== ACADVL – Very long-chain specific acyl-CoA dehydrogenase, mitochondrial, Equus caballus [A0A3Q2H2J1] ==

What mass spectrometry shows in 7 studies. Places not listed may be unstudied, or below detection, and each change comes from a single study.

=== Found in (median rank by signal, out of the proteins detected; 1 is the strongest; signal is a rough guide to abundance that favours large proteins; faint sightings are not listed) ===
right ventricle | no. 28 of 4600 (1 study)
right atrium | no. 92 of 3900 (2 studies, 44 to 140)
left ventricle | no. 90 of 3600 (2 studies, 37 to 140)
left atrium | no. 100 of 3100 (3 studies, 37 to 140)
myofibroblasts | no. 530 of 3200 (1 study)
yolk sac fluid | no. 390 of 660 (1 study)
common digital extensor tendon | no. 1000 of 3800 (1 study)
endometrium | no. 780 of 2000 (1 study)
deep digital flexor tendon | no. 1200 of 3900 (1 study)
superficial digital flexor tendon | no. 1300 of 4600 (1 study)